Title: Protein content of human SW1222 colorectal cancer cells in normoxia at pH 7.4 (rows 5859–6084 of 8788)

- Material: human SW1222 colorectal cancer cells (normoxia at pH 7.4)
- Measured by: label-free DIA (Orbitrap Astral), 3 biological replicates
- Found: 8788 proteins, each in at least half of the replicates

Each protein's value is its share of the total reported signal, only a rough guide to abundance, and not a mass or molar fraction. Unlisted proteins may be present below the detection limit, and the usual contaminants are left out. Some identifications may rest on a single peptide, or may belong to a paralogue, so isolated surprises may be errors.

EFNB2 [P52799]: 5.3 ppm; UBXN6 [Q9BZV1]: 5.3 ppm; CTBS [Q01459]: 5.3 ppm; TGFBR2 [P37173]: 5.3 ppm; FUNDC1 [Q8IVP5]: 5.3 ppm; TMEM250 [H0YL14]: 5.3 ppm; MTMR3 [Q13615]: 5.3 ppm; GRAMD1A [Q96CP6]: 5.3 ppm; PALM3 [A6NDB9]: 5.3 ppm; TMEM161A [Q9NX61]: 5.2 ppm; PACS1 [Q6VY07]: 5.2 ppm; DDC [P20711]: 5.2 ppm; SF3B5 [Q9BWJ5]: 5.2 ppm, found in 2 of 3.
DTWD2 [Q8NBA8]: 5.2 ppm; PUSL1 [Q8N0Z8]: 5.2 ppm; CKAP2L [Q8IYA6]: 5.2 ppm; PIP5K1C [O60331]: 5.2 ppm; SLC38A2 [Q96QD8]: 5.2 ppm; PIGU [Q9H490]: 5.2 ppm; MPHOSPH9 [Q99550]: 5.2 ppm; TGIF1 [Q15583]: 5.2 ppm; NDUFB11 [Q9NX14]: 5.2 ppm; CHID1 [Q9BWS9]: 5.2 ppm; COMMD5 [Q9GZQ3]: 5.2 ppm; AMBRA1 [Q9C0C7]: 5.2 ppm; CD109 [Q6YHK3]: 5.2 ppm.
RAB3IP [Q96QF0]: 5.2 ppm; ATAD5 [Q96QE3]: 5.2 ppm; TRAPPC1 [Q9Y5R8]: 5.2 ppm; ITGB6 [P18564]: 5.2 ppm; CCDC90B [Q9GZT6]: 5.2 ppm; TRIM32 [Q13049]: 5.2 ppm; TC2N [Q8N9U0]: 5.2 ppm; CDK5RAP2 [Q96SN8]: 5.2 ppm; ITFG2 [Q969R8]: 5.2 ppm; SGK2 [Q9HBY8]: 5.2 ppm; RABIF [P47224]: 5.2 ppm; INO80B [Q9C086]: 5.2 ppm; CDKN3 [Q16667]: 5.2 ppm.
RCHY1 [Q96PM5]: 5.2 ppm; TAF5 [Q15542]: 5.2 ppm; PLEKHA2 [Q9HB19]: 5.2 ppm; MYO19 [Q96H55]: 5.1 ppm; VPS8 [Q8N3P4]: 5.1 ppm; SPRY4 [Q9C004]: 5.1 ppm; CFAP97 [Q9P2B7]: 5.1 ppm; MAFK [O60675]: 5.1 ppm; MICALL2 [Q8IY33]: 5.1 ppm; LRR1 [Q96L50]: 5.1 ppm; IGFBP2 [P18065]: 5.1 ppm; SIPA1L1 [O43166]: 5.1 ppm; EXOSC3 [Q9NQT5]: 5.1 ppm.
STEAP1 [Q9UHE8]: 5.1 ppm; ABCC5 [O15440]: 5.1 ppm; TMED8 [Q6PL24]: 5.1 ppm; ZFTRAF1 [P0DTL6]: 5.1 ppm; CBX2 [Q14781]: 5.1 ppm; DCUN1D3 [Q8IWE4]: 5.1 ppm; DNAJC25 [Q9H1X3]: 5.1 ppm; SLC1A3 [P43003]: 5.1 ppm; NARF [Q9UHQ1]: 5.1 ppm; RPAIN [Q86UA6]: 5.1 ppm; TBP [P20226]: 5.1 ppm; APOE [P02649]: 5.1 ppm; UBE2C [O00762]: 5.1 ppm.
ZBTB24 [O43167]: 5.1 ppm; CDAN1 [Q8IWY9]: 5.1 ppm; MAFF [Q9ULX9]: 5.1 ppm; PPP3CB [P16298]: 5.1 ppm; XPO6 [Q96QU8]: 5.1 ppm; ZNF799 [Q96GE5]: 5.1 ppm; WDR81 [Q562E7]: 5.1 ppm; FARS2 [O95363]: 5.1 ppm; TIMM17B [O60830]: 5.1 ppm; CHST13 [Q8NET6]: 5 ppm; PCBP4 [P57723]: 5 ppm; HPCAL1 [P37235]: 5 ppm; SLC9A2 [Q9UBY0]: 5 ppm.
DENND1A [Q8TEH3]: 5 ppm; SHB [Q15464]: 5 ppm; SNX15 [Q9NRS6]: 5 ppm; GON4L [Q3T8J9]: 5 ppm; TMEM260 [Q9NX78]: 5 ppm; DHTKD1 [Q96HY7]: 5 ppm; KHNYN [O15037]: 5 ppm; MARF1 [Q9Y4F3]: 5 ppm; METTL14 [Q9HCE5]: 5 ppm; MAN1A2 [O60476]: 5 ppm; CDH11 [P55287]: 5 ppm; KLHL42 [Q9P2K6]: 5 ppm; ALKBH7 [Q9BT30]: 5 ppm.
TYW5 [A2RUC4]: 5 ppm; RIOK2 [Q9BVS4]: 5 ppm; DHX40 [Q8IX18]: 5 ppm; RMC1 [Q96DM3]: 5 ppm; MAPK8 [P45983]: 5 ppm; HMGN2 [P05204]: 5 ppm; SNX8 [Q9Y5X2]: 5 ppm; GTF2H3 [Q13889]: 5 ppm; CYB5R4 [Q7L1T6]: 5 ppm; FLCN [Q8NFG4]: 4.9 ppm; ANKRD50 [Q9ULJ7]: 4.9 ppm; ZNF460 [Q14592]: 4.9 ppm; ZNF106 [Q9H2Y7]: 4.9 ppm.
USP22 [Q9UPT9]: 4.9 ppm; AMOT [Q4VCS5]: 4.9 ppm; LMAN2L [Q9H0V9]: 4.9 ppm; PYGO2 [Q9BRQ0]: 4.9 ppm; ZSCAN21 [Q9Y5A6]: 4.9 ppm; MCEE [Q96PE7]: 4.9 ppm; USP33 [Q8TEY7]: 4.9 ppm; NSL1 [Q96IY1]: 4.9 ppm; PRXL2B [Q8TBF2]: 4.9 ppm; ANKRD16 [Q6P6B7]: 4.9 ppm; RAP1GAP2 [Q684P5]: 4.9 ppm; TAF2 [Q6P1X5]: 4.9 ppm; INPP5K [Q9BT40]: 4.9 ppm.
HMGN4 [O00479]: 4.9 ppm; ZNF668 [Q96K58]: 4.9 ppm; XPR1 [Q9UBH6]: 4.9 ppm; TRPT1 [Q86TN4]: 4.9 ppm; UNC93B1 [Q9H1C4]: 4.9 ppm; MEN1 [O00255]: 4.9 ppm; AHDC1 [Q5TGY3]: 4.9 ppm; COMMD10 [Q9Y6G5]: 4.9 ppm; POLQ [O75417]: 4.9 ppm; RNF10 [Q8N5U6]: 4.9 ppm; SPTY2D1 [Q68D10]: 4.9 ppm; RGS19 [P49795]: 4.9 ppm; ERCC2 [P18074]: 4.9 ppm.
ANKIB1 [Q9P2G1]: 4.8 ppm; POLR3D [P05423]: 4.8 ppm; POLR2I [P36954]: 4.8 ppm; DLX5 [P56178]: 4.8 ppm; MSRA [Q9UJ68]: 4.8 ppm; RNASE1 [P07998]: 4.8 ppm; SHKBP1 [Q8TBC3]: 4.8 ppm; TNK2 [Q07912]: 4.8 ppm; ARHGAP11A [Q6P4F7]: 4.8 ppm; TOR1AIP2 [Q8NFQ8]: 4.8 ppm; TMEM120A [Q9BXJ8]: 4.8 ppm; KANSL2 [Q9H9L4]: 4.8 ppm; MICU1 [Q9BPX6]: 4.8 ppm.
ACP2 [P11117]: 4.8 ppm; VARS2 [Q5ST30]: 4.8 ppm; RNF41 [Q9H4P4]: 4.8 ppm; DAPK2 [Q9UIK4]: 4.8 ppm; ACTB [P60709]: 4.8 ppm; XXYLT1 [Q8NBI6]: 4.8 ppm; RPP21 [Q9H633]: 4.8 ppm; FBXL8 [Q96CD0]: 4.8 ppm; IRF6 [O14896]: 4.8 ppm; BAG4 [O95429]: 4.8 ppm; COA6 [Q5JTJ3]: 4.8 ppm; MPP1 [Q00013]: 4.8 ppm; POLR1F [Q3B726]: 4.8 ppm.
ESPL1 [Q14674]: 4.8 ppm; UIMC1 [Q96RL1]: 4.8 ppm; TUBB2B [Q9BVA1]: 4.8 ppm; CDC7 [O00311]: 4.8 ppm; GPAT3 [Q53EU6]: 4.8 ppm; CTSV [O60911]: 4.8 ppm; NRBF2 [Q96F24]: 4.8 ppm; EPM2AIP1 [Q7L775]: 4.7 ppm; RXRA [P19793]: 4.7 ppm; PDRG1 [Q9NUG6]: 4.7 ppm; IL1RN [P18510]: 4.7 ppm; POLR3F [Q9H1D9]: 4.7 ppm; SLC35B1 [P78383]: 4.7 ppm, found in 2 of 3.
ELANE [P08246]: 4.7 ppm; RUNX2 [Q13950]: 4.7 ppm; COMP [P49747]: 4.7 ppm; DHX32 [Q7L7V1]: 4.7 ppm; AGFG2 [O95081]: 4.7 ppm; TMEM160 [Q9NX00]: 4.7 ppm; SLC25A44 [Q96H78]: 4.7 ppm; DAPK3 [O43293]: 4.7 ppm; SLC9A8 [Q9Y2E8]: 4.7 ppm; DPCD [Q9BVM2]: 4.7 ppm; OTULINL [Q9NUU6]: 4.7 ppm; EVI5 [O60447]: 4.7 ppm; COMMD2 [Q86X83]: 4.7 ppm.
SARAF [Q96BY9]: 4.7 ppm; GSDMA [Q96QA5]: 4.7 ppm; CTDSPL [O15194]: 4.6 ppm; VPS13A [Q96RL7]: 4.6 ppm; RASSF3 [Q86WH2]: 4.6 ppm; PUS7L [Q9H0K6]: 4.6 ppm; ATP2A3 [Q93084]: 4.6 ppm; CDPF1 [Q6NVV7]: 4.6 ppm; PHRF1 [Q9P1Y6]: 4.6 ppm; BCL2L14 [Q9BZR8]: 4.6 ppm; PALS1 [Q8N3R9]: 4.6 ppm; ZNF414 [Q96IQ9]: 4.6 ppm; PIK3CB [P42338]: 4.6 ppm.
MBTPS1 [Q14703]: 4.6 ppm; RAB4B [P61018]: 4.6 ppm; FAM117B [Q6P1L5]: 4.6 ppm; HNF1A [P20823]: 4.6 ppm; PNPLA4 [P41247]: 4.6 ppm; TMEM135 [Q86UB9]: 4.6 ppm; AHNAK2 [Q8IVF2]: 4.6 ppm; RILPL1 [Q5EBL4]: 4.6 ppm; NME7 [Q9Y5B8]: 4.6 ppm; ZNG1B [Q8IUF1]: 4.6 ppm; H2AC21 [Q8IUE6]: 4.6 ppm; ATP6V1D [Q9Y5K8]: 4.6 ppm; TICRR [Q7Z2Z1]: 4.6 ppm.
WWP2 [O00308]: 4.6 ppm; DOP1B [Q9Y3R5]: 4.6 ppm; AFF1 [P51825]: 4.6 ppm; ITGA1 [P56199]: 4.6 ppm, found in 2 of 3; ENO2 [P09104]: 4.6 ppm; BRD9 [Q9H8M2]: 4.6 ppm; TMX4 [Q9H1E5]: 4.6 ppm; CRLS1 [Q9UJA2]: 4.5 ppm, found in 2 of 3; RNPC3 [Q96LT9]: 4.5 ppm; MAN2C1 [Q9NTJ4]: 4.5 ppm; RUFY3 [Q7L099]: 4.5 ppm; GTF2E1 [P29083]: 4.5 ppm; CA8 [P35219]: 4.5 ppm.
SETD1B [Q9UPS6]: 4.5 ppm; SLC12A4 [Q9UP95]: 4.5 ppm; LONP2 [Q86WA8]: 4.5 ppm; KIAA1191 [Q96A73]: 4.5 ppm; SLC25A51 [Q9H1U9]: 4.5 ppm, found in 2 of 3.